Title: keratin, type I cytoskeletal 18-like (XP_017266833.1), Kryptolebias marmoratus

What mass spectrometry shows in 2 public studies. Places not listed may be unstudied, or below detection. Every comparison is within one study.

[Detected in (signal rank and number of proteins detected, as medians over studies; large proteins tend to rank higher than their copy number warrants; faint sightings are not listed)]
• liver	no. 27 of 800 (1 study)
• gonad	no. 21 of 370 (1 study)
• brain	no. 37 of 810 (1 study)
• forebrain	no. 140 of 1200 (1 study)